# AGRN Agrin in Sus scrofa

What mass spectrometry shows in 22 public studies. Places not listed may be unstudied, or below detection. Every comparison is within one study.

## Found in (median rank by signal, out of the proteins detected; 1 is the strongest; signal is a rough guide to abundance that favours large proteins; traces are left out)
  glomerulus | rank 26 of 1400 (1 study)
  lung lower lobe | rank 360 of 3200 (1 study)
  lung | rank 460 of 4200 (2 studies, 350 to 570)
  lung upper lobe | rank 390 of 2900 (1 study)
  cerebrospinal fluid | rank 250 of 740 (1 study)
  lung | rank 630 of 4600 (1 study)
  anterior pituitary cells | rank 770 of 6400 (1 study)
  left ventricle | rank 860 of 5000 (1 study)
  right ventricle | rank 900 of 5000 (1 study)
  right atrium | rank 950 of 5200 (1 study)
  kidney | rank 840 of 3300 (1 study)
  left atrium | rank 1200 of 5200 (1 study)
  vocal fold | rank 840 of 1600 (1 study)
  endometrium | rank 1600 of 5100 (1 study)
  caudate nucleus | rank 1600 of 5100 (1 study)
  fermented sausage (Sus scrofa with Lactococcus lactis) | rank 970 of 1900 (1 study)
  pancreas | rank 1800 of 6500 (2 studies, 1200 to 2300)
  heart | rank 1100 of 2400 (1 study)
  small intestine submucosa | rank 830 of 1300 (1 study)
  granulosa cells | rank 1500 of 3700 (2 studies, 800 to 2100)
  artery | rank 1200 of 2100 (1 study)
  sperm | rank 1100 of 1800 (1 study)
  pancreatic ductal organoids | rank 2700 of 8300 (1 study)
  cerebral cortex | rank 2300 of 4600 (1 study)
  liver | rank 3200 of 5600 (1 study)

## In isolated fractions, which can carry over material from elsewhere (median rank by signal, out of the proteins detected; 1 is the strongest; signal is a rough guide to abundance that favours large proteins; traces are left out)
  artery, decellularized extracellular matrix | rank 460 of 2400 (1 study)
  seminal plasma, extracellular vesicles | rank 400 of 1700 (1 study)